# ARIH2 (E3 ubiquitin-protein ligase ARIH2), Homo sapiens [O95376] (entries 1 to 184 of 368)

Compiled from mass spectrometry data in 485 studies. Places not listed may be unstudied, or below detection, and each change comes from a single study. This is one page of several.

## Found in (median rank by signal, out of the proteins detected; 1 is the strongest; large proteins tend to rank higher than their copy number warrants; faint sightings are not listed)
- cardiac organoids; #900 of 6600 (1 study)
- blood; #890 of 3400 (1 study)
- Hs 578T cells; #1600 of 5500 (1 study)
- BT40 cells; #1500 of 4600 (1 study)
- embryoid bodies; #2000 of 7200 (1 study)
- melanoma cells; #2000 of 7400 (1 study)
- 1321N1 cells; #2600 of 11000 (1 study)
- HCCLM3 cells; #2000 of 5800 (1 study)
- MNT-1 cells; #2000 of 5800 (2 studies, 1800 to 2300)
- KMS-34 cells; #1800 of 4700 (1 study)
- KBM-7 cells; #2400 of 7500 (1 study)
- NALM-6 cells; #2500 of 8100 (1 study)
- SK-MEL-28 cells; #2900 of 11000 (1 study)
- naive pluripotent stem cells; #1900 of 4300 (1 study)
- SaOS-2 cells; #2400 of 7000 (1 study)
- iPSC-derived neurons; #2600 of 8100 (3 studies, 2000 to 3500)
- trophectoderm-like cells; #2700 of 8600 (1 study)
- foreskin fibroblasts; #2500 of 7200 (1 study)
- myocardium; #2300 of 6000 (1 study)
- skeletal muscle; #1900 of 3800 (2 studies)
- patient-derived glioblastoma cells; #2000 of 4100 (1 study)
- induced pluripotent stem cells; #2800 of 7800 (12 studies, middle half 2300 to 3800)
- ovarian clear cell carcinoma cells; #2500 of 6100 (1 study)
- OCI-Ly1 cells; #2800 of 7900 (1 study)
- RKO cells; #2600 of 6500 (6 studies, 1800 to 4100)
- heart left ventricle; #2700 of 6800 (2 studies, 2300 to 3000)
- SNU-C5 cells (Homo sapiens with Escherichia coli); #3100 of 9100 (1 study)
- AML cells; #2600 of 6300 (2 studies, 2200 to 3100)
- CD8+ T cell clones; #1800 of 2800 (1 study)
- PSN1 cells; #3200 of 8900 (1 study)
- SNU-C5 cells; #3000 of 8000 (1 study)
- iPS cells; #2900 of 7100 (2 studies, 2700 to 3100)
- NT2-D1 cells; #2400 of 4800 (1 study)
- left ventricle; #2800 of 6200 (3 studies, 2500 to 3200)
- Ishikawa cells; #2900 of 6800 (1 study)
- OCI-AML2 cells; #2400 of 4400 (1 study)
- HEK293 cells; #3000 of 7000 (31 studies, middle half 2600 to 4000)
- SK-N-BE(2) cells; #3100 of 7600 (1 study)
- A549 cells (Homo sapiens with Simian adenovirus Y25 with Severe acute respiratory syndrome coronavirus 2); #2900 of 6400 (1 study)
- HEK293T cells; #2700 of 5700 (34 studies, middle half 2300 to 3400)
- HUVEC-CS cells; #2800 of 5900 (1 study)
- A549-ACE2 cells; #2900 of 6300 (1 study)
- cervical squamous cell carcinoma cells; #2900 of 6300 (1 study)
- HEK293A cells; #2400 of 4400 (1 study)
- BLM cells; #3200 of 7700 (1 study)
- Ramos cells; #3000 of 6600 (3 studies, 3000 to 3700)
- U-937 cells; #2900 of 6100 (4 studies, 1600 to 4000)
- TIG-3 cells; #3000 of 6700 (1 study)
- lentoid bodies; #3500 of 8700 (1 study)
- RPMI-8226 cells; #2900 of 6200 (2 studies, 2400 to 3500)
- Kasumi-1 cells; #2500 of 4500 (3 studies, 2400 to 4100)
- LM3 cells; #2700 of 5300 (1 study)
- Huh7 cells; #3400 of 7900 (6 studies, 2300 to 3900)
- induced neurons; #3300 of 7600 (3 studies, 3100 to 3700)
- 293T cells (Homo sapiens with Severe acute respiratory syndrome coronavirus 2); #3300 of 7600 (1 study)
- HEK293 Flp-In cells; #3500 of 8400 (1 study)
- MOLT-4 cells; #2800 of 5600 (2 studies, 2000 to 3600)
- telencephalic organoids; #2900 of 5900 (1 study)
- DAOY cells; #2900 of 5900 (2 studies, 2800 to 3000)
- low-grade serous ovarian cancer cells; #2200 of 3400 (1 study)
- imBMEP-A cells; #2300 of 3500 (1 study)
- medulloblastoma tumor; #3500 of 8300 (1 study)
- iPSC-derived neuronal cells; #3400 of 7600 (1 study)
- MCF7-TR cells; #2200 of 3100 (1 study)
- luminal progenitor cells; #2900 of 5800 (1 study)
- MM.1S cells; #3200 of 6800 (5 studies, 2700 to 3700)
- granulosa cells; #2600 of 4600 (1 study)
- AsPC-1 cells; #3200 of 6700 (1 study)
- Ewing sarcoma xenograft tumors (Homo sapiens with Mus musculus); #2900 of 5600 (1 study)
- Huh7 cells (Homo sapiens with Severe acute respiratory syndrome coronavirus 2); #3400 of 7600 (1 study)
- LS1034 cells; #3500 of 7900 (1 study)
- A375R cells; #2900 of 5600 (1 study)
- K562 cells; #3300 of 6900 (17 studies, middle half 3000 to 3600)
- cerebral organoids; #3300 of 7200 (4 studies, 2600 to 3500)
- U2OS cells; #3200 of 6500 (14 studies, middle half 2100 to 3300)
- MIA PaCa-2 cells; #3200 of 6500 (4 studies, 2700 to 4700)
- urothelial cells; #3400 of 7500 (1 study)
- GAMG cells; #3300 of 7000 (2 studies, 2200 to 4400)
- 293T cells; #3400 of 7600 (1 study)
- heart; #2600 of 4300 (2 studies, 2400 to 2800)
- H9 embryonic stem cells; #2700 of 4600 (1 study)
- WM239A cells; #3300 of 7200 (1 study)
- pancreatic stellate cells; #2600 of 4200 (1 study)
- glioma stem cells; #3700 of 8500 (2 studies, 3200 to 4200)
- A375 cells; #3100 of 5900 (10 studies, middle half 2600 to 3400)
- medulloblastoma; #3500 of 7700 (2 studies, 3400 to 3600)
- LM2 cells; #3400 of 7400 (1 study)
- HT-1080 cells; #3300 of 6600 (4 studies, 1800 to 4200)
- urothelial cells (Homo sapiens with BK polyomavirus); #3500 of 7500 (1 study)
- SW620 cells; #3400 of 7200 (2 studies, 3200 to 3600)
- iPSC-derived retinal pigment epithelium; #3500 of 7600 (1 study)
- MRC-5 cells; #3100 of 5900 (1 study)
- T-REx-293 cells; #3400 of 7100 (2 studies, 3100 to 3700)
- MRC-5 cells (Homo sapiens with Simian adenovirus Y25 with Severe acute respiratory syndrome coronavirus 2); #3100 of 5900 (1 study)
- SEM cells; #3700 of 8100 (1 study)
- MDA-MB-231 cells; #3200 of 6400 (15 studies, middle half 2800 to 3800)
- A549-ACE2 cells (Homo sapiens with Severe acute respiratory syndrome coronavirus 2); #3100 of 5700 (2 studies, 2800 to 3400)
- UM-UC-3 cells; #2900 of 5200 (1 study)
- lymphoma cell lines; #3900 of 9100 (1 study)
- iPSC-derived endothelial cells; #3400 of 6700 (1 study)
- pancreatic cancer cells; #3400 of 7000 (2 studies, 3300 to 3600)
- soleus muscle; #2500 of 3600 (1 study)
- SW480 cells; #3700 of 7900 (5 studies, 3300 to 4700)
- MDA-MB-468 cells; #4300 of 11000 (1 study)
- fibroblasts (Homo sapiens with human cytomegalovirus); #3400 of 6600 (1 study)
- AC16 cells; #3300 of 6500 (2 studies, 2300 to 4300)
- LS180 cells; #4300 of 11000 (1 study)
- A2780 cells; #3500 of 7300 (3 studies, 3300 to 3600)
- JeKo-1 cells; #3100 of 5500 (1 study)
- neural progenitor cells; #3500 of 7300 (3 studies, 3300 to 4700)
- SK-MEL-239 cells; #2800 of 4700 (1 study)
- NCI-H660 cells; #4000 of 9500 (1 study)
- choroid plexus organoids; #3300 of 6300 (1 study)
- U1 cells (Homo sapiens with Human immunodeficiency virus 1); #3300 of 6400 (1 study)
- MV4-11 cells; #3800 of 8400 (2 studies, 2400 to 5200)
- left atrium; #3000 of 5300 (1 study)
- dermal fibroblasts; #3600 of 7500 (2 studies, 2600 to 4600)
- CD34+ hematopoietic stem/progenitor cells; #3500 of 7000 (1 study)
- pluripotent stem cells; #3200 of 5600 (1 study)
- myotubes; #2900 of 4800 (1 study)
- SW480 and SW620 cells; #2600 of 3700 (1 study)
- bladder cancer cell lines; #2900 of 4900 (1 study)
- OECM-1 cells; #3500 of 6700 (1 study)
- SK-MEL-147 cells; #3800 of 8000 (1 study)
- cortical organoids; #3100 of 5400 (2 studies, 2700 to 3600)
- 22Rv1 cells; #3300 of 6000 (3 studies, 3100 to 3700)
- LX-2 cells; #3700 of 7300 (2 studies, 3500 to 3800)
- testis; #3200 of 5700 (1 study)
- cultured cancer cells; #3900 of 8300 (1 study)
- NCI-H929 cells; #4000 of 8500 (1 study)
- RC-K8 cells; #3800 of 7800 (1 study)
- T cells; #3000 of 4800 (2 studies, 2500 to 3400)
- iPSC-derived cardiomyocyte differentiation culture; #2800 of 4400 (1 study)
- memory T cells; #3200 of 5500 (1 study)
- SW1463 cells; #4000 of 8600 (1 study)
- VCaP cells; #3600 of 7100 (1 study)
- SK-MEL-2 cells; #3500 of 6600 (1 study)
- skin fibroblasts; #3700 of 7300 (2 studies, 2600 to 4800)
- SCC13 cells; #2900 of 4400 (1 study)
- TEX cells; #3600 of 6800 (1 study)
- K029A cells; #3500 of 6300 (1 study)
- giant cell tumor of bone cells; #3700 of 7000 (1 study)
- PANC-1 cells; #3900 of 7800 (3 studies, 3700 to 4600)
- SUM159PT cells; #3600 of 6800 (2 studies, 2900 to 4400)
- right atrium; #3200 of 5200 (2 studies, 3100 to 3200)
- kidney; #3500 of 6400 (1 study)
- HFFF-TERT fibroblasts (Homo sapiens with Human betaherpesvirus 5); #3900 of 7800 (1 study)
- double-positive cells; #3400 of 5800 (1 study)
- iPSC-derived cardiomyocytes; #3500 of 6400 (4 studies, 1200 to 5500)
- Huh7 cells (Homo sapiens with MERS coronavirus); #3700 of 6900 (1 study)
- Huh7 cells (Homo sapiens with SARS coronavirus); #3600 of 6500 (1 study)
- SH-SY5Y cells; #4000 of 8000 (10 studies, middle half 3300 to 4500)
- HAP1 cells; #3800 of 7100 (10 studies, middle half 2800 to 4000)
- HCT116 cells; #3700 of 6700 (15 studies, middle half 3200 to 4100)
- mesenchymal stem cells; #3800 of 6900 (2 studies, 3400 to 4100)
- osteoblasts; #3800 of 7100 (1 study)
- leukemic stem/progenitor cells; #4000 of 7800 (1 study)
- mobilized peripheral blood CD34+ cells; #4100 of 8300 (1 study)
- prostate cancer cells; #4500 of 9600 (1 study)
- NCI-H292 cells; #3500 of 6000 (1 study)
- U251 cells; #3700 of 6600 (2 studies, 3700 to 3800)
- BT-549 cells; #3900 of 7200 (2 studies, 3600 to 4200)
- neurons; #3500 of 5800 (1 study)
- iPSC-derived neural cells; #4200 of 8300 (1 study)
- Jurkat cells; #3800 of 6800 (11 studies, middle half 2500 to 4200)
- iPSC-derived cortical neurons; #3400 of 5500 (2 studies, 2800 to 3900)
- renal proximal tubular epithelial cells (Homo sapiens with BK polyomavirus); #4000 of 7500 (1 study)
- renal proximal tubular epithelial cells; #4000 of 7500 (1 study)
- sperm; #3800 of 6800 (2 studies, 3500 to 4200)
- ARPE-19 cells; #4200 of 8300 (1 study)
- PC-3 cells; #3900 of 6900 (7 studies, 2500 to 4600)
- GP2d cells; #3700 of 6200 (1 study)
- 143B cells; #3100 of 4500 (1 study)
- DLD-1 cells; #4100 of 7800 (4 studies, 3200 to 4800)
- SK-N-BE(2)-C cells; #3200 of 4700 (1 study)
- AMO-1 cells; #3400 of 5300 (1 study)
- LNCaP cells; #3800 of 6400 (4 studies, 3500 to 4700)
- HEK293T cells (Homo sapiens with Severe acute respiratory syndrome coronavirus 2); #3400 of 5200 (1 study)
- interventricular septum; #3500 of 5400 (1 study)
- A549 cells (Homo sapiens with Severe acute respiratory syndrome coronavirus 2); #3700 of 6000 (2 studies, 2900 to 4400)
- MFM223 and MDA-MB-231 cells; #3900 of 6900 (1 study)
- JJN-3 cells; #4300 of 8400 (1 study)
- T-ALL cells; #4100 of 7500 (1 study)
- Caco-2 cells (Homo sapiens with Severe acute respiratory syndrome coronavirus 2); #3700 of 6100 (2 studies, 2900 to 4600)